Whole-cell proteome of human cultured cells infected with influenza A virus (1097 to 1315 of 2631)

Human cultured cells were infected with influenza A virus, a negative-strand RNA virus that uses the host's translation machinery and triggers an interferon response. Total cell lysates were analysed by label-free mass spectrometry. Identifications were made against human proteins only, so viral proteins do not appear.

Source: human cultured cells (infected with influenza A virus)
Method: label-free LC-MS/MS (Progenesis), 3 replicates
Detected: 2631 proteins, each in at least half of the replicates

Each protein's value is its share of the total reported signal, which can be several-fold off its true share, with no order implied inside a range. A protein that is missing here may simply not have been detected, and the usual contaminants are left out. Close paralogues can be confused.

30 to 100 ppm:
3-ketoacyl-CoA thiolase, peroxisomal (ACAA1) [P09110]
Acyl-coenzyme A thioesterase 13 (ACOT13) [Q9NPJ3]
Long-chain-fatty-acid--CoA ligase 1 (ACSL1) [P33121]
Alcohol dehydrogenase class-3 (ADH5) [P11766]
ADP-dependent glucokinase (ADPGK) [Q9BRR6]
Aminoacyl tRNA synthase complex-interacting multifunctional protein 2 (AIMP2) [Q13155]
Annexin A11 (ANXA11) [P50995]
Amyloid-beta precursor protein (APP) [P05067]
Actin-related protein 2/3 complex subunit 4 (ARPC4) [P59998]
Acid ceramidase (ASAH1) [Q13510]
Outer mitochondrial transmembrane helix translocase (ATAD1) [Q8NBU5]
ATP synthase F(0) complex subunit e, mitochondrial (ATP5ME) [P56385]
Ataxin-2-like protein (ATXN2L) [Q8WWM7]
Golgi-resident adenosine 3',5'-bisphosphate 3'-phosphatase (BPNT2) [Q9NX62]
Caldesmon (CALD1) [Q05682]
CD276 antigen (CD276) [Q5ZPR3]
CD99 antigen-like protein 2 (CD99L2) [Q8TCZ2]
Parafibromin (CDC73) [Q6P1J9]
Phosphatidate cytidylyltransferase 2 (CDS2) [O95674]
Protein CDV3 homolog (CDV3) [Q9UKY7]
CUGBP Elav-like family member 1 (CELF1) [Q92879]
Cofilin-2 (CFL2) [Q9Y281]
Mitochondrial intermembrane space import and assembly protein 40 (CHCHD4) [Q8N4Q1]
Cytoskeleton-associated protein 5 (CKAP5) [Q14008]
Clathrin interactor 1 (CLINT1) [Q14677]
Mitochondrial disaggregase (CLPB) [Q9H078]
ATP-dependent clpX-like chaperone, mitochondrial (CLPX) [O76031]
Clathrin light chain A (CLTA) [P09496]
N-acylneuraminate cytidylyltransferase (CMAS) [Q8NFW8]
Cytochrome c oxidase assembly factor 3 homolog, mitochondrial (COA3) [Q9Y2R0]
Coatomer subunit epsilon (COPE) [O14579]
Coatomer subunit gamma-1 (COPG1) [Q9Y678]
COP9 signalosome complex subunit 3 (COPS3) [Q9UNS2]
COP9 signalosome complex subunit 4 (COPS4) [Q9BT78]
Ubiquinone biosynthesis protein COQ9, mitochondrial (COQ9) [O75208]
Copine-3 (CPNE3) [O75131]
Cleavage and polyadenylation specificity factor subunit 7 (CPSF7) [Q8N684]
Adapter molecule crk (CRK) [P46108]
Cold shock domain-containing protein E1 (CSDE1) [O75534]
Casein kinase II subunit beta (CSNK2B) [P67870]
Cleavage stimulation factor subunit 2 (CSTF2) [P33240]
Drebrin (DBN1) [Q16643]
Dynactin subunit 2 (DCTN2) [Q13561]
dCTP pyrophosphatase 1 (DCTPP1) [Q9H773]
D-dopachrome decarboxylase (DDT) [P30046]
Derlin-1 (DERL1) [Q9BUN8]
Decreased expression in renal and prostate cancer protein (DERPC) [P0CG12]
ATP-dependent RNA helicase DHX30 (DHX30) [Q7L2E3]
Exosome complex exonuclease RRP44 (DIS3) [Q9Y2L1]
DnaJ homolog subfamily C member 8 (DNAJC8) [O75937]
Thymidylate kinase (DTYMK) [P23919]
Probable rRNA-processing protein EBP2 (EBNA1BP2) [Q99848]
Endothelial differentiation-related factor 1 (EDF1) [O60869]
Eukaryotic translation initiation factor 4E (EIF4E) [P06730]
Zinc phosphodiesterase ELAC protein 2 (ELAC2) [Q9BQ52]
ER membrane protein complex subunit 2 (EMC2) [Q15006]
Emerin (EMD) [P50402]
Band 4.1-like protein 2 (EPB41L2) [O43491]
Endoplasmic reticulum-Golgi intermediate compartment protein 1 (ERGIC1) [Q969X5]
Erlin-1 (ERLIN1) [O75477]
Erlin-2 (ERLIN2) [O94905]
Extended synaptotagmin-2 (ESYT2) [A0FGR8]
Exosome complex component RRP4 (EXOSC2) [Q13868]
Exosome complex component RRP41 (EXOSC4) [Q9NPD3]
Exosome complex component RRP46 (EXOSC5) [Q9NQT4]
Exosome complex component RRP42 (EXOSC7) [Q15024]
Exosome complex component RRP45 (EXOSC9) [Q06265]
Protein FAM98A (FAM98A) [Q8NCA5]
Protein FAM98B (FAM98B) [Q52LJ0]
Phenylalanine--tRNA ligase alpha subunit (FARSA) [Q9Y285]
Mitochondrial fission 1 protein (FIS1) [Q9Y3D6]
Flotillin-1 (FLOT1) [O75955]
Flotillin-2 (FLOT2) [Q14254]
Fascin (FSCN1) [Q16658]
ATPase GET3 (GET3) [O43681]
Gamma-glutamyl hydrolase (GGH) [Q92820]
Guanine nucleotide-binding protein G(i) subunit alpha-1 (GNAI1) [P63096]
Glycerol-3-phosphate dehydrogenase, mitochondrial (GPD2) [P43304]
Retinoic acid-induced protein 3 (GPRC5A) [Q8NFJ5]
Progranulin (GRN) [P28799]
Histidine--tRNA ligase, cytoplasmic (HARS1) [P12081]
Holocytochrome c-type synthase (HCCS) [P53701]
Hepatoma-derived growth factor-related protein 2 (HDGFL2) [Q7Z4V5]
Heme-binding protein 1 (HEBP1) [Q9NRV9]
3-hydroxyisobutyrate dehydrogenase, mitochondrial (HIBADH) [P31937]
HLA class I histocompatibility antigen, A alpha chain (HLA-A) [P04439]
High mobility group protein HMGI-C (HMGA2) [P52926]
Hypoxanthine-guanine phosphoribosyltransferase (HPRT1) [P00492]
Hsp70-binding protein 1 (HSPBP1) [Q9NZL4]
Isocitrate dehydrogenase [NADP] cytoplasmic (IDH1) [O75874]
Isocitrate dehydrogenase [NADP], mitochondrial (IDH2) [P48735]
Isocitrate dehydrogenase [NAD] subunit gamma, mitochondrial (IDH3G) [P51553]
Inhibitor of nuclear factor kappa-B kinase-interacting protein (IKBIP) [Q70UQ0]
Immortalization up-regulated protein (IMUP) [Q9GZP8]
Inverted formin-2 (INF2) [Q27J81]
Interferon regulatory factor 2-binding protein 2 (IRF2BP2) [Q7Z5L9]
Inositol 1,4,5-trisphosphate-gated calcium channel ITPR3 (ITPR3) [Q14573]
ER lumen protein-retaining receptor 1 (KDELR1) [P24390]
Lysine-specific histone demethylase 1A (KDM1A) [O60341]
Alpha-ketoglutarate dehydrogenase component 4 (KGD4) [P82909]
Lysosome-associated membrane glycoprotein 2 (LAMP2) [P13473]
La-related protein 1 (LARP1) [Q6PKG0]
La-related protein 4 (LARP4) [Q71RC2]
Protein LSM12 (LSM12) [Q3MHD2]
Protein LSM14 homolog A (LSM14A) [Q8ND56]
U6 snRNA-associated Sm-like protein LSm2 (LSM2) [Q9Y333]
MICOS complex subunit MIC13 (MICOS13) [Q5XKP0]
Mitotic interactor and substrate of PLK1 (MISP) [Q8IVT2]
Mannosyl-oligosaccharide glucosidase (MOGS) [Q13724]
U3 small nucleolar ribonucleoprotein protein MPP10 (MPHOSPH10) [O00566]
Myosin phosphatase Rho-interacting protein (MPRIP) [Q6WCQ1]
Double-strand break repair protein MRE11 (MRE11) [P49959]
Large ribosomal subunit protein mL37 (MRPL37) [Q9BZE1]
Large ribosomal subunit protein uL4m (MRPL4) [Q9BYD3]
Large ribosomal subunit protein mL44 (MRPL44) [Q9H9J2]
Large ribosomal subunit protein mL49 (MRPL49) [Q13405]
Small ribosomal subunit protein uS12m (MRPS12) [O15235]
Small ribosomal subunit protein mS22 (MRPS22) [P82650]
Small ribosomal subunit protein bS1m (MRPS28) [Q9Y2Q9]
mRNA turnover protein 4 homolog (MRTO4) [Q9UKD2]
DNA mismatch repair protein Msh2 (MSH2) [P43246]
DNA mismatch repair protein Msh6 (MSH6) [P52701]
Monofunctional C1-tetrahydrofolate synthase, mitochondrial (MTHFD1L) [Q6UB35]
Myeloid-associated differentiation marker (MYADM) [Q96S97]
BOS complex subunit NCLN (NCLN) [Q969V3]
NADH dehydrogenase [ubiquinone] 1 alpha subcomplex subunit 13 (NDUFA13) [Q9P0J0]
NADH dehydrogenase [ubiquinone] 1 beta subcomplex subunit 9 (NDUFB9) [Q9Y6M9]
NADH dehydrogenase [ubiquinone] iron-sulfur protein 8, mitochondrial (NDUFS8) [O00217]
NADH dehydrogenase [ubiquinone] flavoprotein 2, mitochondrial (NDUFV2) [P19404]
Ubiquitin-like protein NEDD8 (NEDD8) [Q15843]
60S ribosome subunit biogenesis protein NIP7 homolog (NIP7) [Q9Y221]
28S rRNA (cytosine(4447)-C(5))-methyltransferase (NOP2) [P46087]
Nucleolar protein 56 (NOP56) [O00567]
Nitric oxide synthase-interacting protein (NOSIP) [Q9Y314]
NPC intracellular cholesterol transporter 1 (NPC1) [O15118]
Neuroplastin (NPTN) [Q9Y639]
5'-nucleotidase domain-containing protein 1 (NT5DC1) [Q5TFE4]
Nuclear pore complex protein Nup107 (NUP107) [P57740]
Nuclear pore complex protein Nup133 (NUP133) [Q8WUM0]
Nuclear pore complex protein Nup160 (NUP160) [Q12769]
Nuclear pore membrane glycoprotein 210 (NUP210) [Q8TEM1]
Nucleoporin Nup37 (NUP37) [Q8NFH4]
Nuclear pore complex protein Nup98-Nup96 (NUP98) [P52948]
Dynamin-like GTPase OPA1, mitochondrial (OPA1) [O60313]
Platelet-activating factor acetylhydrolase IB subunit alpha2 (PAFAH1B2) [P68402]
28 kDa heat- and acid-stable phosphoprotein (PDAP1) [Q13442]
Programmed cell death protein 6 (PDCD6) [O75340]
Xaa-Pro dipeptidase (PEPD) [P12955]
Serine/threonine-protein phosphatase PGAM5, mitochondrial (PGAM5) [Q96HS1]
Phosphoglucomutase-1 (PGM1) [P36871]
Phosphatidylinositol-binding clathrin assembly protein (PICALM) [Q13492]
Mitochondrial-processing peptidase subunit alpha (PMPCA) [Q10713]
Pre-mRNA-processing factor 6 (PRPF6) [O94906]
Protein PRRC1 (PRRC1) [Q96M27]
26S proteasome non-ATPase regulatory subunit 4 (PSMD4) [P55036]
Tyrosine-protein phosphatase non-receptor type 1 (PTPN1) [P18031]
Sulfhydryl oxidase 2 (QSOX2) [Q6ZRP7]
Ras-related protein Rab-27B (RAB27B) [O00194]
DNA repair protein RAD50 (RAD50) [Q92878]
RNA-binding protein 12 (RBM12) [Q9NTZ6]
RNA-binding protein 15 (RBM15) [Q96T37]
RNA-binding protein 3 (RBM3) [P98179]
Radixin (RDX) [P35241]
Transforming protein RhoA (RHOA) [P61586]
Large ribosomal subunit protein eL28 (RPL28) [P46779]
Large ribosomal subunit protein eL43 (RPL37A) [P61513]
Regulation of nuclear pre-mRNA domain-containing protein 1B (RPRD1B) [Q9NQG5]
Small ribosomal subunit protein eS27 (RPS27) [P42677]
Protein S100-A13 (S100A13) [Q99584]
Serine--tRNA ligase, mitochondrial (SARS2) [Q9NP81]
U4/U6.U5 tri-snRNP-associated protein 1 (SART1) [O43290]
Secretory carrier-associated membrane protein 2 (SCAMP2) [O15127]
Stromal cell-derived factor 2-like protein 1 (SDF2L1) [Q9HCN8]
Vesicle-trafficking protein SEC22b (SEC22B) [O75396]
Selenide, water dikinase 1 (SEPHS1) [P49903]
Splicing factor 3B subunit 6 (SF3B6) [Q9Y3B4]
Superkiller complex protein 8 (SKIC8) [Q9GZS3]
Tricarboxylate transport protein, mitochondrial (SLC25A1) [P53007]
Mitochondrial adenyl nucleotide antiporter SLC25A24 (SLC25A24) [Q6NUK1]
Anion exchange protein 2 (SLC4A2) [P04920]
SAFB-like transcription modulator (SLTM) [Q9NWH9]
Small acidic protein (SMAP) [O00193]
WD40 repeat-containing protein SMU1 (SMU1) [Q2TAY7]
Putative small nuclear ribonucleoprotein G-like protein 15 (SNRPGP15) [A8MWD9]
Signal peptidase complex subunit 2 (SPCS2) [Q15005]
Signal peptidase complex subunit 3 (SPCS3) [P61009]
Serine palmitoyltransferase 1 (SPTLC1) [O15269]
Translocon-associated protein subunit alpha (SSR1) [P43307]
Signal transducer and activator of transcription 3 (STAT3) [P40763]
Stomatin (STOM) [P27105]
Dolichyl-diphosphooligosaccharide--protein glycosyltransferase subunit STT3B (STT3B) [Q8TCJ2]
Protein SGT1 homolog (SUGT1) [Q9Y2Z0]
Tubulin-folding cofactor B (TBCB) [Q99426]
THO complex subunit 2 (THOC2) [Q8NI27]
THUMP domain-containing protein 1 (THUMPD1) [Q9NXG2]
Transmembrane protein 11, mitochondrial (TMEM11) [P17152]
182 kDa tankyrase-1-binding protein (TNKS1BP1) [Q9C0C2]
Mitochondrial import receptor subunit TOM6 homolog (TOMM6) [Q96B49]
Torsin-1A-interacting protein 2 (TOR1AIP2) [Q8NFQ8]
TP53-binding protein 1 (TP53BP1) [Q12888]
E3 ubiquitin/ISG15 ligase TRIM25 (TRIM25) [Q14258]
Tubulin alpha-4A chain (TUBA4A) [P68366]
Twinfilin-1 (TWF1) [Q12792]
Thioredoxin-like protein 1 (TXNL1) [O43396]
Ubiquitin-conjugating enzyme E2 variant 1 (UBE2V1) [Q13404]
Ubiquilin-1 (UBQLN1) [Q9UMX0]
Ubiquitin carboxyl-terminal hydrolase isozyme L5 (UCHL5) [Q9Y5K5]
Ubiquitin recognition factor in ER-associated degradation protein 1 (UFD1) [Q92890]
E3 UFM1-protein ligase 1 (UFL1) [O94874]
Ubiquitin carboxyl-terminal hydrolase 10 (USP10) [Q14694]
Ubiquitin carboxyl-terminal hydrolase 14 (USP14) [P54578]
Ubiquitin carboxyl-terminal hydrolase 39 (USP39) [Q53GS9]
U3 small nucleolar RNA-associated protein 15 homolog (UTP15) [Q8TED0]
Protein virilizer homolog (VIRMA) [Q69YN4]
WD repeat-containing protein 5 (WDR5) [P61964]
Tyrosine--tRNA ligase, cytoplasmic (YARS1) [P54577]
Tyrosine--tRNA ligase, mitochondrial (YARS2) [Q9Y2Z4]
Transcriptional repressor protein YY1 (YY1) [P25490]
Zinc finger RNA-binding protein (ZFR) [Q96KR1]